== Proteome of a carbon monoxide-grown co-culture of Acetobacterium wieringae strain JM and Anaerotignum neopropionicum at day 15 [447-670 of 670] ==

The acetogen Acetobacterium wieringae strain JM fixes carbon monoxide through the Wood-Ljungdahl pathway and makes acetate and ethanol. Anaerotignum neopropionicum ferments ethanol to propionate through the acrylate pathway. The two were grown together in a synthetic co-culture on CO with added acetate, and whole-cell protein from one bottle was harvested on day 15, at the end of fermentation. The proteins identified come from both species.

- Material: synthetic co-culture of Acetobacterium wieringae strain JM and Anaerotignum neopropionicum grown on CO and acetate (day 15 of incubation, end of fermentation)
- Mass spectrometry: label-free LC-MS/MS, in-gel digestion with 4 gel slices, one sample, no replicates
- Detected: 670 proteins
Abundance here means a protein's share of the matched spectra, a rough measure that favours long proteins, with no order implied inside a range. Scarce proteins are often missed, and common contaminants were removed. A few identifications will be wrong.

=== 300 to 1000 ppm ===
Bacterial transcription activator, effector binding domain (A0A1F2PIG7) from Acetobacterium wieringae; Clostridial hydrophobic W (ACWI_05040) from Acetobacterium wieringae; DUF1015 family protein (ACWI_06130) from Acetobacterium wieringae; AraC family transcriptional regulator (ACWI_06910) from Acetobacterium wieringae; UPF0210 protein ACWI_17850 (ACWI_17850) from Acetobacterium wieringae; Pyridoxal phosphate homeostasis protein (ACWI_19000) from Acetobacterium wieringae; YicC family protein (ACWI_19060) from Acetobacterium wieringae; Cell division protein ZapA (ACWI_21310) from Acetobacterium wieringae; ACT domain protein (ACWI_22440) from Acetobacterium wieringae; Phenylacetate-coenzyme A ligase (ACWI_22450) from Acetobacterium wieringae; ATPase AAA-type core domain-containing protein (ACWI_23580) from Acetobacterium wieringae; GatB/YqeY domain-containing protein (ACWI_25110) from Acetobacterium wieringae; DUF948 domain-containing protein (ACWI_25790) from Acetobacterium wieringae; Probable transcriptional regulatory protein ACWI_27650 (ACWI_27650) from Acetobacterium wieringae; C-GCAxxG-C-C family protein (ACWI_30660) from Acetobacterium wieringae; Alcohol dehydrogenase 2 (adhB) from Anaerotignum neopropionicum; Peroxiredoxin (ahpC) from Anaerotignum neopropionicum; Alanine--tRNA ligase (alaS) from Acetobacterium wieringae; Adenine phosphoribosyltransferase (apt) from Anaerotignum neopropionicum; Argininosuccinate synthase (argG_2) from Anaerotignum neopropionicum; 3-phosphoshikimate 1-carboxyvinyltransferase (aroA) from Anaerotignum neopropionicum; 3-phosphoshikimate 1-carboxyvinyltransferase (aroA) from Acetobacterium wieringae; Arginine-binding extracellular protein ArtP (artP) from Anaerotignum neopropionicum; CDP-6-deoxy-L-threo-D-glycero-4-hexulose-3-dehydrase reductase (ascD) from Acetobacterium wieringae; Asparagine--tRNA ligase (asnS) from Anaerotignum neopropionicum; Aspartate--tRNA ligase (aspS) from Acetobacterium wieringae; Sulfite reductase subunit C (asrC_1) from Acetobacterium wieringae; V-type ATP synthase alpha chain (atpA_1) from Acetobacterium wieringae; V-ATPase E-subunit VatE (atpE_1) from Acetobacterium wieringae; Anti-sigma factor antagonist (btrV) from Acetobacterium wieringae.
Type I-C CRISPR-associated protein Cas8c/Csd1 (cas8c) from Acetobacterium wieringae; Foldase (cbf2_2) from Acetobacterium wieringae; Protein-glutamate methylesterase/protein-glutamine glutaminase (cheB_1) from Acetobacterium wieringae; Outer membrane efflux protein (CLNEO_01580) from Anaerotignum neopropionicum; AAA domain (Dynein-related subfamily) (CLNEO_01770) from Anaerotignum neopropionicum; Uncharacterized protein (CLNEO_05940) from Anaerotignum neopropionicum; Phage minor structural protein GP20 (CLNEO_07220) from Anaerotignum neopropionicum; BppU N-terminal domain-containing protein (CLNEO_07340) from Anaerotignum neopropionicum; NlpC/P60 domain-containing protein (CLNEO_07410) from Anaerotignum neopropionicum; Twitching motility protein PilT (CLNEO_07560) from Anaerotignum neopropionicum; Cupin domain protein (CLNEO_09520) from Anaerotignum neopropionicum; Nucleotidyl transferase AbiEii toxin, Type IV TA system (CLNEO_11260) from Anaerotignum neopropionicum; DUF1836 domain-containing protein (CLNEO_11690) from Anaerotignum neopropionicum; Endosialidase (CLNEO_14300) from Anaerotignum neopropionicum; Hydrolase (CLNEO_16150) from Anaerotignum neopropionicum; GH26 domain-containing protein (CLNEO_16160) from Anaerotignum neopropionicum; Anaerobic sulfatase-maturating enzyme (CLNEO_20530) from Anaerotignum neopropionicum; Putative TrmH family tRNA/rRNA methyltransferase (CLNEO_21080) from Anaerotignum neopropionicum; Ferrous iron transport protein A (CLNEO_22160) from Anaerotignum neopropionicum; Flavodoxin (CLNEO_22200) from Anaerotignum neopropionicum; PPC domain-containing protein (CLNEO_23010) from Anaerotignum neopropionicum; Carboxymuconolactone decarboxylase family protein (CLNEO_23990) from Anaerotignum neopropionicum; NADH oxidase (CLNEO_24000) from Anaerotignum neopropionicum; Peptidyl-prolyl cis-trans isomerase (CLNEO_25300) from Anaerotignum neopropionicum; Endoglucanase (CLNEO_25840) from Anaerotignum neopropionicum; UPF0735 ACT domain-containing protein CLNEO_26290 (CLNEO_26290) from Anaerotignum neopropionicum; Uncharacterized protein (CLNEO_28150) from Anaerotignum neopropionicum; Cytidylate kinase (cmk_3) from Anaerotignum neopropionicum; Type III pantothenate kinase (coaX) from Acetobacterium wieringae; 4-hydroxy-tetrahydrodipicolinate synthase (dapA) from Anaerotignum neopropionicum.
Beta sliding clamp (dnaN) from Anaerotignum neopropionicum; Probable D-serine dehydratase (dsdA) from Anaerotignum neopropionicum; Elongation factor P (efp) from Acetobacterium wieringae; Class II fructose-1,6-bisphosphate aldolase (fba_2) from Acetobacterium wieringae; Fructose-1,6-bisphosphatase class 3 (fbp) from Acetobacterium wieringae; Cell division protein FtsX (ftsX) from Acetobacterium wieringae; HesA/MoeB/ThiF family protein (FXB42_00230) from Acetobacterium wieringae; Molybdopterin molybdenumtransferase (FXB42_00235) from Acetobacterium wieringae; Peptidase M16 (FXB42_00345) from Acetobacterium wieringae; NAD(P)H-dependent oxidoreductase (FXB42_00640) from Acetobacterium wieringae; DUF3786 domain-containing protein (FXB42_03290) from Acetobacterium wieringae; LytR family transcriptional regulator (FXB42_03610) from Acetobacterium wieringae; Type IV pilus twitching motility protein PilT (FXB42_03755) from Acetobacterium wieringae; Flavodoxin (FXB42_03835) from Acetobacterium wieringae; Thiamine pyrophosphate-dependent dehydrogenase E1 component subunit alpha (FXB42_03960) from Acetobacterium wieringae; Flavodoxin family protein (FXB42_04840) from Acetobacterium wieringae; Stage 0 sporulation family protein (FXB42_04860) from Acetobacterium wieringae; Uroporphyrinogen decarboxylase (FXB42_06255) from Acetobacterium wieringae; Ig domain-containing protein (FXB42_06645) from Acetobacterium wieringae; Uncharacterized protein (FXB42_06715) from Acetobacterium wieringae; Methionine synthase (FXB42_07415) from Acetobacterium wieringae; Helix-turn-helix domain-containing protein (FXB42_07520) from Acetobacterium wieringae; AAA family ATPase (FXB42_07690) from Acetobacterium wieringae; RimK family alpha-L-glutamate ligase (FXB42_08170) from Acetobacterium wieringae; S8 family serine peptidase (FXB42_08405) from Acetobacterium wieringae; ABC transporter substrate-binding protein (FXB42_08415) from Acetobacterium wieringae; Chaperone protein DnaK (FXB42_08935) from Acetobacterium wieringae; Aldo/keto reductase (FXB42_09080) from Acetobacterium wieringae; Isocitrate/isopropylmalate dehydrogenase family protein (FXB42_09105) from Acetobacterium wieringae; Surface layer protein B (FXB42_10210) from Acetobacterium wieringae.
HAMP domain-containing protein (FXB42_10255) from Acetobacterium wieringae; NAD(P)H-dependent oxidoreductase (FXB42_10290) from Acetobacterium wieringae; Flavodoxin family protein (FXB42_10295) from Acetobacterium wieringae; Metallophosphoesterase (FXB42_10585) from Acetobacterium wieringae; 3-isopropylmalate dehydratase large subunit (FXB42_10625) from Acetobacterium wieringae; 3-isopropylmalate dehydratase small subunit (FXB42_10630) from Acetobacterium wieringae; Creatininase family protein (FXB42_11760) from Acetobacterium wieringae; Precorrin-8X methylmutase (FXB42_11790) from Acetobacterium wieringae; ABC transporter substrate-binding protein (FXB42_11815) from Acetobacterium wieringae; DUF4430 domain-containing protein (FXB42_11870) from Acetobacterium wieringae; Uncharacterized protein (FXB42_12615) from Acetobacterium wieringae; Serine acetyltransferase (FXB42_13320) from Acetobacterium wieringae; nucleoside-diphosphate kinase (FXB42_13590) from Acetobacterium wieringae; Ldh family oxidoreductase (FXB42_14035) from Acetobacterium wieringae; Phosphoenolpyruvate carboxykinase (FXB42_14045) from Acetobacterium wieringae; HAMP domain-containing protein (FXB42_14295) from Acetobacterium wieringae; DUF348 domain-containing protein (FXB42_14400) from Acetobacterium wieringae; Electron transfer flavoprotein subunit alpha/FixB family protein (FXB42_14770) from Acetobacterium wieringae; Outer membrane protein assembly factor BamE (FXB42_14810) from Acetobacterium wieringae; NAD(P)/FAD-dependent oxidoreductase (FXB42_15045) from Acetobacterium wieringae; Extracellular solute-binding protein (FXB42_15660) from Acetobacterium wieringae; Class I SAM-dependent methyltransferase (FXB42_15960) from Acetobacterium wieringae; FAD-binding protein (FXB42_16685) from Acetobacterium wieringae; Glutamine-binding periplasmic protein (glnH) from Acetobacterium wieringae; Glutamate synthase (gltD) from Anaerotignum neopropionicum; Serine hydroxymethyltransferase (glyA) from Acetobacterium wieringae; Serine hydroxymethyltransferase (glyA) from Anaerotignum neopropionicum; Co-chaperonin GroES (groS) from Anaerotignum neopropionicum; Homoaconitase large subunit (hacA) from Acetobacterium wieringae; Glutamate-1-semialdehyde 2,1-aminomutase (hemL) from Acetobacterium wieringae.
Histidinol dehydrogenase (hisD) from Acetobacterium wieringae; Histidine--tRNA ligase (hisS) from Anaerotignum neopropionicum; Homoserine dehydrogenase (hom) from Acetobacterium wieringae; Chaperone protein HtpG (htpG) from Anaerotignum neopropionicum; DNA-binding protein HU (hup) from Anaerotignum neopropionicum; Acetolactate synthase (ilvB_2) from Acetobacterium wieringae; Dihydroxy-acid dehydratase (ilvD) from Acetobacterium wieringae; Acetolactate synthase small subunit (ilvH) from Acetobacterium wieringae; RNA-binding protein KhpB (khpB) from Anaerotignum neopropionicum; RNA-binding protein KhpB (khpB) from Acetobacterium wieringae; 2-oxoglutarate oxidoreductase subunit KorB (korB_2) from Anaerotignum neopropionicum; Galactoside O-acetyltransferase (lacA_1) from Acetobacterium wieringae; ATP-dependent sacrificial sulfur transferase LarE (larE) from Acetobacterium wieringae; Citramalate synthase (leuA_5) from Acetobacterium wieringae; Alpha-ketoacid dehydrogenase subunit beta (LNN31_00825) from Acetobacterium wieringae; Fructose-specific PTS transporter subunit EIIC (LNN31_01690) from Acetobacterium wieringae; Peptidoglycan DD-metalloendopeptidase family protein (LNN31_04475) from Acetobacterium wieringae; Iron-containing alcohol dehydrogenase (LNN31_04935) from Acetobacterium wieringae; TrkA family potassium uptake protein (LNN31_08895) from Acetobacterium wieringae; Iron-sulfur cluster carrier protein (LNN31_14680) from Acetobacterium wieringae; ABC transporter ATP-binding protein (lolD_3) from Acetobacterium wieringae; Autoinducer 2-binding protein LsrB (lsrB_2) from Anaerotignum neopropionicum; Aspartokinase (lysC) from Anaerotignum neopropionicum; 2-aminoadipate transaminase (lysN_3) from Anaerotignum neopropionicum; Lysine--tRNA ligase (lysS) from Acetobacterium wieringae; Septum site-determining protein MinD (minD) from Anaerotignum neopropionicum; GTP 3',8-cyclase (moaA) from Acetobacterium wieringae; Cyclic pyranopterin monophosphate synthase (moaC) from Acetobacterium wieringae; MogA/MoaB family molybdenum cofactor biosynthesis protein (mog) from Acetobacterium wieringae; Stage 0 sporulation protein A homolog (mprA_1) from Acetobacterium wieringae.
Lipid A export ATP-binding/permease protein MsbA (msbA) from Anaerotignum neopropionicum; Pyruvate:ferredoxin oxidoreductase (nifJ_1) from Anaerotignum neopropionicum; Anaerobic nitric oxide reductase flavorubredoxin (norV) from Anaerotignum neopropionicum; Anaerobic nitric oxide reductase flavorubredoxin (norV) from Acetobacterium wieringae; Transcription termination/antitermination protein NusG (nusG) from Acetobacterium wieringae; Transcription termination/antitermination protein NusG (nusG) from Anaerotignum neopropionicum; NADH-dependent phenylglyoxylate dehydrogenase subunit alpha (padG_2) from Anaerotignum neopropionicum; Penicillin-binding protein 1A (pbpF) from Acetobacterium wieringae; Dihydrolipoyl dehydrogenase (pdhD) from Anaerotignum neopropionicum; Phenylalanine--tRNA ligase alpha subunit (pheS) from Acetobacterium wieringae; Phenylalanine--tRNA ligase beta subunit (pheT_1) from Anaerotignum neopropionicum; Phosphate/phosphite/phosphonate ABC transporter substrate-binding protein (phnD) from Acetobacterium wieringae; Response regulator PleD (pleD_5) from Acetobacterium wieringae; Pyruvate synthase subunit PorC (porC_2) from Anaerotignum neopropionicum; Spermidine/putrescine-binding periplasmic protein (potD_2) from Anaerotignum neopropionicum; dihydrouracil dehydrogenase (NAD(+)) (preT) from Anaerotignum neopropionicum; Peptide chain release factor 1 (prfA) from Acetobacterium wieringae; Glutamate 5-kinase (proB) from Acetobacterium wieringae; Phosphocarrier protein HPr (ptsH) from Anaerotignum neopropionicum; Adenylosuccinate synthetase (purA) from Anaerotignum neopropionicum; Bifunctional purine biosynthesis protein PurH (purH) from Acetobacterium wieringae; CTP synthase (pyrG) from Acetobacterium wieringae; Rubrerythrin-1 (rbr1) from Anaerotignum neopropionicum; Ribokinase (rbsK_2) from Anaerotignum neopropionicum; Redox-sensing transcriptional repressor Rex (rex) from Acetobacterium wieringae; 23S rRNA (Uracil(1939)-C(5))-methyltransferase RlmD (rlmD) from Acetobacterium wieringae; dTDP-4-dehydrorhamnose 3,5-epimerase (rmlC) from Acetobacterium wieringae; Ribose-5-phosphate isomerase B (rpiB_2) from Acetobacterium wieringae; Large ribosomal subunit protein uL2 (rplB) from Anaerotignum neopropionicum; Large ribosomal subunit protein uL4 (rplD) from Anaerotignum neopropionicum.
Large ribosomal subunit protein uL6 (rplF) from Anaerotignum neopropionicum; Large ribosomal subunit protein bL9 (rplI) from Acetobacterium wieringae; Large ribosomal subunit protein bL9 (rplI) from Anaerotignum neopropionicum; Large ribosomal subunit protein uL14 (rplN) from Acetobacterium wieringae; Large ribosomal subunit protein uL16 (rplP) from Acetobacterium wieringae; Large ribosomal subunit protein bL17 (rplQ) from Anaerotignum neopropionicum; Large ribosomal subunit protein bL20 (rplT) from Acetobacterium wieringae; Large ribosomal subunit protein bL21 (rplU) from Anaerotignum neopropionicum; Large ribosomal subunit protein uL23 (rplW) from Acetobacterium wieringae; Large ribosomal subunit protein bL25 (rplY) from Acetobacterium wieringae; DNA-directed RNA polymerase subunit alpha (rpoA) from Anaerotignum neopropionicum; DNA-directed RNA polymerase subunit beta (rpoB) from Anaerotignum neopropionicum; Small ribosomal subunit protein uS4 (rpsD) from Anaerotignum neopropionicum; Small ribosomal subunit protein uS7 (rpsG) from Anaerotignum neopropionicum; Small ribosomal subunit protein uS9 (rpsI) from Anaerotignum neopropionicum; Small ribosomal subunit protein uS13 (rpsM) from Anaerotignum neopropionicum; Small ribosomal subunit protein bS16 (rpsP) from Acetobacterium wieringae; Small ribosomal subunit protein bS21 (rpsU) from Acetobacterium wieringae; Indolepyruvate oxidoreductase subunit IorA (rsxB_3) from Acetobacterium wieringae; Malonic semialdehyde reductase RutE (rutE) from Acetobacterium wieringae; Protein translocase subunit SecA (secA) from Anaerotignum neopropionicum; Serine--tRNA ligase (serS) from Acetobacterium wieringae; RNA polymerase sigma factor SigA (sigA) from Acetobacterium wieringae; Aliphatic sulfonates import ATP-binding protein SsuB (ssuB_1) from Anaerotignum neopropionicum; Aldehyde dehydrogenase EutE (sucD) from Acetobacterium wieringae; Probable transaldolase (tal) from Anaerotignum neopropionicum; Threonine synthase (thrC) from Anaerotignum neopropionicum; Flavin-dependent thymidylate synthase (thyX) from Acetobacterium wieringae; Transketolase (tktA) from Acetobacterium wieringae; Tryptophan synthase alpha chain (trpA) from Acetobacterium wieringae.
Tryptophan synthase beta chain (trpB_1) from Acetobacterium wieringae; Indole-3-glycerol phosphate synthase (trpC) from Acetobacterium wieringae; Tryptophan--tRNA ligase (trpS) from Acetobacterium wieringae; Thioredoxin (trxA) from Anaerotignum neopropionicum; Thioredoxin (trxA_2) from Acetobacterium wieringae; Thioredoxin reductase (trxB) from Anaerotignum neopropionicum; Tyrosine--tRNA ligase (tyrS) from Acetobacterium wieringae; Tyrosine--tRNA ligase (tyrS) from Anaerotignum neopropionicum; Uracil phosphoribosyltransferase (upp) from Acetobacterium wieringae; HTH-type transcriptional regulator Xre (xre_3) from Acetobacterium wieringae; Endo-1,4-beta-xylanase A (xynA1_7) from Anaerotignum neopropionicum; AB hydrolase superfamily protein YdjP (ydjP) from Acetobacterium wieringae; Putative efflux system component YknX (yknX) from Anaerotignum neopropionicum; Stage 0 sporulation protein A homolog (yycF_1) from Anaerotignum neopropionicum.